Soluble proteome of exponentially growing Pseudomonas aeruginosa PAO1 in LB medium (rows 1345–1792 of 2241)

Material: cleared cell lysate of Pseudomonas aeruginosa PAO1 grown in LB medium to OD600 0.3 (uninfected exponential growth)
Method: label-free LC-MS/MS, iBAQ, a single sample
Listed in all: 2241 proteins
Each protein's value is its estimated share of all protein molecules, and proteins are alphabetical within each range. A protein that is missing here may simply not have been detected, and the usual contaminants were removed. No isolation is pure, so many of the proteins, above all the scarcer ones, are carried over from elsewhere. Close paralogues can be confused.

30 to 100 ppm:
algB (Alginate biosynthesis transcriptional regulatory protein AlgB); PA1462 (Probable plasmid partitioning protein); PA5269 (Uncharacterized protein).

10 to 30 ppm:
acsA2 (Acetyl-coenzyme A synthetase 2); acyP (Acylphosphatase); amiB (N-acetylmuramoyl-L-alanine amidase); amn (AMP nucleosidase); amrZ (Transcription factor AmrZ); anmK (Anhydro-N-acetylmuramic acid kinase); ansA (L-asparaginase I); aotM (Arginine/ornithine transport protein AotM); apaH (Bis(5'-nucleosyl)-tetraphosphatase, symmetrical); argA (Amino-acid acetyltransferase).
argR (HTH-type transcriptional regulator ArgR); aroQ1 (3-dehydroquinate dehydratase 1); atuF (Biotin carboxylase); atuR (Putative repressor of atu genes); bauA (Beta-alanine--pyruvate aminotransferase); betI (HTH-type transcriptional regulator BetI); bioD (ATP-dependent dethiobiotin synthetase BioD); brlR (Transcriptional regulator BrlR); cafA (Cytoplasmic axial filament protein); carR (Response regulator protein CarR).
cca (Multifunctional CCA protein); ccmE (Cytochrome c-type biogenesis protein CcmE); ccoQ2 (Cytochrome c oxidase, cbb3-type, CcoQ subunit); chpA (Histidine kinase); chpC (Probable chemotaxis protein); clpV1 (AAA+ ATPase ClpV1); cmpX (Conserved cytoplasmic membrane protein, CmpX protein); cobI (Precorrin-2 C(20)-methyltransferase); cobJ (Precorrin-3 methylase CobJ); cpdA (3,5-cyclic adenosine monophosphate phosphodiesterase CpdA).
cpo (Chloroperoxidase); creB (Two-component response regulator CreB); csaA (CsaA protein); cti (Cis/trans isomerase); ctpM (Methyl-accepting chemotaxis protein CtpM); cycH (Cytochrome c-type biogenesis protein CycH); cyoB (Cytochrome bo(3) ubiquinol oxidase subunit 1); dauA (FAD-dependent catabolic D-arginine dehydrogenase DauA); dctD (C4-dicarboxylate transport transcriptional regulatory protein DctD); dctP (C4-dicarboxylate-binding periplasmic protein DctP).
ddlA (D-alanine--D-alanine ligase A); desT (DesT); dinG (ATP-dependent DNA helicase DinG); dsbG (Thiol:disulfide interchange protein DsbG); epd (D-erythrose 4-phosphate dehydrogenase); exoS (Secreted exoenzyme S); exoT (Exoenzyme T); exsC (Transcriptional anti-antiactivator ExsC); fabF2 (3-oxoacyl-[acyl-carrier-protein] synthase 2); fabI (Enoyl-[acyl-carrier-protein] reductase [NADH] FabI).
fdhE (Protein FdhE homolog); fdnG (Formate dehydrogenase-O, major subunit); fimW (Cyclic-di-GMP receptor FimW); flgI (Flagellar P-ring protein); flgL (Flagellar hook-associated protein type 3 FlgL); fliF (Flagellar M-ring protein); fliG (Flagellar motor switch protein FliG); folB (7,8-dihydroneopterin aldolase); ftsH (ATP-dependent zinc metalloprotease FtsH); ftsK (DNA translocase FtsK).
ggt (Glutathione hydrolase proenzyme); glnE (Bifunctional glutamine synthetase adenylyltransferase/adenylyl-removing enzyme); glpE (Thiosulfate sulfurtransferase GlpE); glpR (Glycerol-3-phosphate regulon repressor); gltB (Glutamate synthase large chain); gltD (Glutamate synthase small chain); gltP (Probable proton/glutamate-aspartate symporter); glyA2/glyA1 (Serine hydroxymethyltransferase 2); hemH (Ferrochelatase); hflD (High frequency lysogenization protein HflD homolog).
holC (DNA polymerase III subunit chi); hpcD (5-carboxymethyl-2-hydroxymuconate isomerase); ihfA (Integration host factor subunit alpha); ihfB (Integration host factor subunit beta); ispA (Geranyltranstransferase); ispE (4-diphosphocytidyl-2-C-methyl-D-erythritol kinase); ivy (Inhibitor of vertebrate lysozyme); kynU (Kynureninase); lasR (Transcriptional activator protein LasR); liuB (Methylcrotonyl-CoA carboxylase, beta-subunit).
lnt (Apolipoprotein N-acyltransferase); lptC (Lipopolysaccharide export system protein LptC); lpxB (Lipid-A-disaccharide synthase); lpxH (UDP-2,3-diacylglucosamine hydrolase); lpxL (Lipid A biosynthesis lauroyltransferase); lpxO1 (Lipopolysaccharide biosynthetic protein LpxO1); lpxO2 (Lipopolysaccharide biosynthetic protein LpxO2); maiA (Maleylacetoacetate isomerase); metH (Methionine synthase); mexB (Multidrug resistance protein MexB).
mexR (Multidrug resistance operon repressor); mfd (Transcription-repair-coupling factor); migA (Alpha-1,6-rhamnosyltransferase MigA); mliC (Membrane-bound lysozyme inhibitor of C-type lysozyme); mnmE (tRNA modification GTPase MnmE); moaC (Cyclic pyranopterin monophosphate synthase); mrcA (Penicillin-binding protein 1A); mreC (Cell shape-determining protein MreC); msbA (ATP-dependent lipid A-core flippase); nadB (L-aspartate oxidase).
nadD (Probable nicotinate-nucleotide adenylyltransferase); nadK (NAD kinase); nalD (NalD); nosZ (Nitrous-oxide reductase); nqrB (Na(+)-translocating NADH-quinone reductase subunit B); nth (Endonuclease III); ntrC (DNA-binding transcriptional regulator NtrC); nudC (NAD-capped RNA hydrolase NudC); nudJ (Phosphatase NudJ); opgH (Glucans biosynthesis glucosyltransferase H).
oprD (Porin D); oprE (Anaerobically-induced outer membrane porin OprE); PA0011 (Probable 2-OH-lauroyltransferase); PA0045 (Curli production assembly/transport component CsgG); PA0076 (Type VI secretion system-associated protein TagF); PA0125 (RHH_1 domain-containing protein); PA0159 (Probable transcriptional regulator); PA0165 (Nucleoside-binding outer membrane protein); PA0179 (Probable two-component response regulator); PA0182 (Probable short-chain dehydrogenase).
PA0270 (Cupin_2 domain-containing protein); PA0277 (Peptidase_M48 domain-containing protein); PA0284 (DUF2292 domain-containing protein); PA0295 (Probable periplasmic polyamine binding protein); PA0370 (Ribosomal RNA small subunit methyltransferase D); PA0371 (Insulinase family protein); PA0372 (Probable zinc protease); PA0380 (Sulfur carrier protein ThiS); PA0389 (Methionine biosynthesis protein MetW); PA0394 (Pyridoxal phosphate homeostasis protein).
PA0431 (Bifunctional (P)ppGpp synthetase/guanosine-3',5'-bis(Diphosphate) 3'-pyrophosphohydrolase); PA0436 (Probable transcriptional regulator); PA0462 (Retropepsin-like aspartic endopeptidase domain-containing protein); PA0467 (GST N-terminal domain-containing protein); PA0468 (Virginiamycin B lyase); PA0484 (Glycine cleavage system transcriptional repressor); PA0502 (Probable biotin biosynthesis protein bioH); PA0541 (Cytochrome c); PA0562 (Probable hydrolase); PA0568 (DUF6985 domain-containing protein).
PA0571 (DUF4375 domain-containing protein); PA0583 (2-amino-4-hydroxy-6-hydroxymethyldihydropteridine pyrophosphokinase); PA0586 (SpoVR family protein); PA0587 (UPF0229 protein PA0587); PA0599 (DUF3530 family protein); PA0656 (Probable HIT family protein); PA0729 (Type II toxin-antitoxin system RelE/ParE family toxin); PA0741 (NAD(P)-bd_dom domain-containing protein); PA0744 (Probable enoyl-CoA hydratase/isomerase); PA0848 (Thioredoxin peroxidase).
PA0853 (Probable oxidoreductase); PA0859 (DSBA domain-containing protein); PA0876 (Probable transcriptional regulator); PA0902 (Beta_elim_lyase domain-containing protein); PA0919 (VirJ domain-containing protein); PA0922 (Uncharacterized protein); PA0938 (Chain-length determining protein); PA0942 (Probable transcriptional regulator); PA0946 (DUF2066 domain-containing protein); PA0953 (Probable thioredoxin).
PA0981 (Uncharacterized protein); PA1006 (UPF0033 domain-containing protein); PA1014 (Probable glycosyl transferase); PA1015 (Probable transcriptional regulator); PA1039 (UPF0225 protein PA1039); PA1040 (Class I SAM-dependent methyltransferase); PA1043 (Collagen-like protein); PA1048 (Probable outer membrane protein); PA1061 (PALP domain-containing protein); PA1064 (Lipoprotein).
PA1066 (Probable short-chain dehydrogenase); PA1068 (Probable heat shock protein (Hsp90 family)); PA1093 (Flagellar protein FlaG); PA1116 (S1 motif domain-containing protein); PA1140 (Cupin type-2 domain-containing protein); PA1157 (Probable two-component response regulator); PA1166 (DLH domain-containing protein); PA1193 (DNA-3-methyladenine glycosylase I); PA1200 (O-methyltransferase); PA1203 (Peroxiredoxin).
PA1226 (Probable transcriptional regulator); PA1330 (Probable short-chain dehydrogenase); PA1339 (Amino acid ABC transporter ATP binding protein); PA1353 (3-dmu-9_3-mt domain-containing protein); PA1357 (tRNA_edit domain-containing protein); PA1516 (2-oxo-4-hydroxy-4-carboxy-5-ureidoimidazoline decarboxylase); PA1521 (Guanine deaminase); PA1530 (Uncharacterized protein); PA1550 (FixH family protein); PA1593 (4HBT domain-containing protein).
PA1602 (Probable oxidoreductase); PA1615 (Probable lipase); PA1755 (Glutaredoxin); PA1766 (ATP-grasp domain-containing protein); PA1767 (Inactive transglutaminase fused to 7 transmembrane helices); PA1810 (Probable binding protein component of ABC transporter); PA1817 (SnoaL-like domain-containing protein); PA1821 (Probable enoyl-CoA hydratase/isomerase); PA1829 (APH domain-containing protein); PA1840 (DUF1883 domain-containing protein).
PA1841 (tRNA_edit domain-containing protein); PA1842 (DUF469 domain-containing protein); PA1890 (Probable glutathione S-transferase); PA1926 (YcaO domain-containing protein); PA2190 (Glucose starvation-inducible protein B); PA2198 (ABM domain-containing protein); PA2199 (Probable dehydrogenase); PA2222 (DUF3218 domain-containing protein); PA2229 (MOSC domain-containing protein); PA2252 (Probable AGCS sodium/alanine/glycine symporter).
PA2301 (tRNA_edit domain-containing protein); PA2329 (Probable ATP-binding component of ABC transporter); PA2405 (Secreted protein); PA2407 (Probable adhesion protein); PA2448 (Amidohydro_3 domain-containing protein); PA2459 (CdiIo1); PA2464 (Secreted protein); PA2482 (Probable cytochrome c); PA2529 (TldD/PmbA family protein); PA2530 (Metalloprotease TldD/E C-terminal domain-containing protein).
PA2552 (Probable acyl-CoA dehydrogenase); PA2608 (Sulfurtransferase); PA2609 (Glycosyl transferase family 3 N-terminal domain-containing protein); PA2613 (Replication-associated recombination protein A); PA2650 (Methyltransf_11 domain-containing protein); PA2731 (Uncharacterized protein); PA2732 (Type I site-specific deoxyribonuclease); PA2733 (Virulence protein); PA2737 (HTH merR-type domain-containing protein); PA2745 (Probable hydrolase).
PA2776 (DAO domain-containing protein); PA2812 (Probable ATP-binding component of ABC transporter); PA2813 (Probable glutathione S-transferase); PA2842 (PABS domain-containing protein); PA2855 (Uncharacterized protein); PA2867 (Probable chemotaxis transducer); PA2871 (Acyl-CoA thioesterase II); PA2902 (PBPb domain-containing protein); PA2913 (Fe/B12 periplasmic-binding domain-containing protein); PA2983 (Probable tolQ-type transport protein).
PA2986 (Lipoprotein-releasing ABC transporter permease subunit); PA2988 (Lipoprotein-releasing ABC transporter permease subunit); PA2990 (Probable phosphodiesterase); PA3031 (Lipoprotein YgdI/YgdR-like SH3-like domain-containing protein); PA3070 (MoxR family ATPase); PA3081 (DUF1329 domain-containing protein); PA3084 (DUF2797 domain-containing protein); PA3133 (Probable transcriptional regulator); PA3170 (Amidohydro-rel domain-containing protein); PA3185 (Putative glucose-6-phosphate 1-epimerase).
PA3199 (YrdC-like domain-containing protein); PA3203 (Translation initiation factor 2 (IF-2, GTPase)); PA3224 (3-phosphoglycerate kinase); PA3256 (Probable oxidoreductase); PA3260 (Probable transcriptional regulator); PA3285 (Probable sigma-70 factor, ECF subfamily); PA3297 (Probable ATP-dependent helicase); PA3312 (Probable 3-hydroxyisobutyrate dehydrogenase); PA3338 (SelT/SelW/SelH family protein); PA3353 (Pilus assembly protein PilZ).
PA3356 (Gln-synt_C domain-containing protein); PA3413 (YebG family protein); PA3427 (Probable short-chain dehydrogenase); PA3445 (PBPb domain-containing protein); PA3458 (Probable transcriptional regulator); PA3469 (RibD_C domain-containing protein); PA3470 (Nudix hydrolase domain-containing protein); PA3520 (HMA domain-containing protein); PA3538 (Probable ATP-binding component of ABC transporter); PA3567 (Zinc-type alcohol dehydrogenase-like protein).
PA3578 (Uncharacterized isomerase PA3578); PA3580 (Cys-tRNA(Pro)/Cys-tRNA(Cys) deacylase); PA3602 (Glu_synthase domain-containing protein); PA3613 (XFP_N domain-containing protein); PA3614 (MBL fold metallo-hydrolase); PA3615 (AMP nucleosidase); PA3618 (CinA domain-containing protein); PA3668 (SufE domain-containing protein); PA3678 (Probable transcriptional regulator); PA3694 (Lipoprotein).
PA3730 (DUF1449 family protein); PA3753 (Uncharacterized protein PA3753); PA3754 (Nudix hydrolase domain-containing protein); PA3756 (YkuD domain-containing protein); PA3765 (DUF2239 family protein); PA3768 (Probable metallo-oxidoreductase); PA3795 (Probable oxidoreductase); PA3846 (Isochorismatase domain-containing protein); PA3852 (GST N-terminal domain-containing protein); PA3865 (Probable amino acid binding protein).
PA3886 (TIGR01459 family HAD-type hydrolase); PA3895 (Probable transcriptional regulator); PA3896 (Probable 2-hydroxyacid dehydrogenase); PA3925 (Probable acyl-CoA thiolase); PA3932 (Probable transcriptional regulator); PA3941 (HAD family hydrolase); PA3956 (VOC domain-containing protein); PA3978 (Sel1 repeat family protein); PA3992 (Lytic murein transglycosylase); PA4035 (FecR domain-containing protein).
PA4045 (Fe/B12 periplasmic-binding domain-containing protein); PA4060 (Methyltransferase); PA4063 (DUF2796 domain-containing protein); PA4069 (dTDP-4-dehydrorhamnose reductase); PA4078 (Probable nonribosomal peptide synthetase); PA4090 (DUF2218 domain-containing protein); PA4115 (AMP nucleosidase); PA4130 (Probable sulfite or nitrite reductase); PA4195 (Probable binding protein component of ABC transporter); PA4199 (Probable acyl-CoA dehydrogenase).
PA4223 (Probable ATP-binding component of ABC transporter); PA4292 (Phosphate transporter); PA4308 (AAA domain-containing protein); PA4328 (UspA domain-containing protein); PA4348 (Lactamase_B domain-containing protein); PA4369 (LemA family protein); PA4452 (STAS domain-containing protein); PA4456 (Probable ATP-binding component of ABC transporter); PA4475 (CN hydrolase domain-containing protein); PA4486 (CMD domain-containing protein).
PA4489 (Alpha-2-macroglobulin homolog); PA4491 (DUF2138 domain-containing protein); PA4498 (Probable metallopeptidase); PA4500 (Dipeptide-binding protein); PA4543 (Purine nucleoside phosphorylase PA4543); PA4604 (CobW C-terminal domain-containing protein); PA4643 (Secreted protein); PA4679 (Protein TonB); PA4735 (DUF748 domain-containing protein); PA4769 (Probable transcriptional regulator).
PA4772 (Probable ferredoxin); PA4785 (Probable acyl-CoA thiolase); PA4786 (Probable short-chain dehydrogenase); PA4841 (Uncharacterized Nudix hydrolase PA4841); PA4874 (Phosphate starvation-inducible protein); PA4889 (Probable oxidoreductase); PA4948 (t(6)A37 threonylcarbamoyladenosine biosynthesis protein TsaE); PA4963 (ABC_trans_aux domain-containing protein); PA4968 (Esterase); PA4992 (Aldo_ket_red domain-containing protein).
PA5003 (GNAT family N-acetyltransferase); PA5007 (Lipopolysaccharide kinase); PA5028 (AAA_31 domain-containing protein); PA5108 (SmpA_OmlA domain-containing protein); PA5109 (DUF924 domain-containing protein); PA5134 (Probable carboxyl-terminal protease); PA5144 (N-acetyltransferase domain-containing protein); PA5150 (Probable short-chain dehydrogenase); PA5181 (Probable oxidoreductase); PA5183.1.
PA5195 (Heat shock protein 15); PA5202 (4HBT domain-containing protein); PA5208 (TIGR00153 family protein); PA5210 (Probable secretion pathway ATPase); PA5221 (Probable FAD-dependent monooxygenase); PA5236 (Probable aromatic hydrocarbon reductase); PA5257 (HemY N-terminal domain-containing protein); PA5347 (Helicase); PA5362 (HlyC/CorC family transporter); PA5371 (HotDog ACOT-type domain-containing protein).
PA5378 (OpuAC domain-containing protein); PA5381 (Uncharacterized protein); PA5414 (Uncharacterized protein); PA5436 (Biotin carboxylase); PA5519 (HotDog ACOT-type domain-containing protein); PA5523 (Probable aminotransferase); PA5530 (Probable MFS dicarboxylate transporter); PA5545 (C4-dicarboxylate ABC transporter); pabB (Aminodeoxychorismate synthase); parR (Two-component response regulator, ParR).
pbpG (D-alanyl-D-alanine endopeptidase); pcaR (Transcriptional regulator PcaR); pchF (Pyochelin synthetase PchF); pcrV (Type III secretion protein PcrV); pctB (Methyl-accepting chemotaxis protein PctB); pfpI (Protease PfpI); pheC (Cyclohexadienyl dehydratase); phhA (Phenylalanine-4-hydroxylase); phoB (Phosphate regulon transcriptional regulatory protein PhoB); phzF1 (Trans-2,3-dihydro-3-hydroxyanthranilate isomerase).
pilR (Response regulator protein PilR); pilU (Type IV pilus ATPase PilU); plsB (Glycerol-3-phosphate acyltransferase); pntAA (Putative NAD(P) transhydrogenase, subunit alpha part 1); popD (Translocator outer membrane protein PopD); potA (Spermidine/putrescine import ATP-binding protein PotA); poxB (Pyruvate dehydrogenase (Cytochrome)); ppk2 (GDP-polyphosphate phosphotransferase); ppx (Exopolyphosphatase); pqsD (Anthraniloyl-CoA anthraniloyltransferase).
prmC (Release factor glutamine methyltransferase); prtR (HTH-type transcriptional regulator PrtR); pscD (Type III export protein PscD); pscG (Type 3 secretion system chaperone PscG); pscH (Type III export protein PscH); pslE (PslE); psrA (Transcriptional regulator PsrA); pstB (Phosphate import ATP-binding protein PstB); pta (Phosphate acetyltransferase); pvdH (L-2,4-diaminobutyrate:2-ketoglutarate 4-aminotransferase, PvdH).
pvdN (PvdN); pvdO (PvdO); queE (7-carboxy-7-deazaguanine synthase); rbsK (Ribokinase); recJ (Single-stranded-DNA-specific exonuclease RecJ); recQ (DNA helicase); rep (ATP-dependent DNA helicase Rep); rimI ([Ribosomal protein S18]-alanine N-acetyltransferase); rlmD (23S rRNA (uracil(1939)-C(5))-methyltransferase RlmD); rlmF (Ribosomal RNA large subunit methyltransferase F).
rlmG (Ribosomal RNA large subunit methyltransferase G); rluA (Pseudouridine synthase RluA); rluC (Ribosomal large subunit pseudouridine synthase C); rrmA (rRNA methyltransferase); rsaL (Regulatory protein RsaL); rsgA (Small ribosomal subunit biogenesis GTPase RsgA); rsmB (Ribosomal RNA small subunit methyltransferase B); rubA1 (Rubredoxin-1); ruvB (Holliday junction branch migration complex subunit RuvB); sbcB (Exodeoxyribonuclease I).
selU (tRNA 2-selenouridine synthase); spoT (Guanosine-3,5-bis(Diphosphate) 3-pyrophosphohydrolase); srkA (Stress response kinase A); sstT (Serine/threonine transporter SstT); tesB (Acyl-CoA thioesterase II); thiL (Thiamine-monophosphate kinase); tpm (Thiopurine S-methyltransferase); trmL (tRNA (cytidine(34)-2-O)-methyltransferase); trpF (N-(5'-phosphoribosyl)anthranilate isomerase); truA (tRNA pseudouridine synthase A).
truD (tRNA pseudouridine synthase D); trxB2 (Thioredoxin reductase); tsaC (Threonylcarbamoyl-AMP synthase); tsi7 (Immune protein Tsi7); tusD (Sulfurtransferase TusD homolog); ubiC (Probable chorismate pyruvate-lyase); ubiH (UbiH protein); ubiX (Flavin prenyltransferase UbiX); ureA (Urease subunit gamma); uvrB (UvrABC system protein B).
waaC (Lipopolysaccharide heptosyltransferase 1); waaP (Lipopolysaccharide core heptose(I) kinase WaaP); wbpM (Nucleotide sugar epimerase/dehydratase WbpM); wspR (Probable two-component response regulator); xcpT (Type II secretion system core protein G).